Keratin, type I cytoskeletal 18 (krt18) in Danio rerio

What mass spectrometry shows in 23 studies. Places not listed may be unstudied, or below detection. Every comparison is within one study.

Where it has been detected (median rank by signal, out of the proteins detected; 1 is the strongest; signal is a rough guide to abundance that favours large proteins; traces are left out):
gut | rank 12 of 480 (1 study)
endothelial cells | rank 35 of 2000 (1 study)
PAC2 cells | rank 67 of 6400 (1 study)
testis | rank 35 of 1100 (1 study)
liver | rank 59 of 3000 (2 studies, 45 to 73)
embryo | rank 110 of 4100 (2 studies, 53 to 160)
larval trunk | rank 170 of 5700 (1 study)
retina | rank 90 of 1300 (1 study)
brain | rank 79 of 800 (1 study)
atrium | rank 220 of 5300 (1 study)
larva | rank 120 of 1300 (3 studies, 98 to 350)
ventricle | rank 270 of 5000 (1 study)
eye | rank 170 of 1700 (2 studies, 110 to 230)
gastrointestinal tract | rank 230 of 1700 (1 study)
heart atrium | rank 220 of 830 (1 study)
heart | rank 360 of 1200 (1 study)
telencephalon | rank 370 of 700 (1 study)
sperm | rank 1500 of 4700 (1 study)

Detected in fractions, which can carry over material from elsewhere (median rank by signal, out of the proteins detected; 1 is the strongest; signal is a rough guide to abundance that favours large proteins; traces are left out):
lens, cortex | rank 38 of 1600 (1 study)
lens, nucleus | rank 49 of 1500 (1 study)
skeletal muscle, mitochondria | rank 320 of 1100 (1 study)

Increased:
zebrafish PAC2 embryonic cell line cultured cells; day 28 (late stationary phase) vs day 4 (early exponential phase): 2.7x (n=3)
zebrafish PAC2 embryonic cell line cultured cells; day 18 (early stationary phase) vs day 7 (mid-exponential phase): 2.4x (n=3)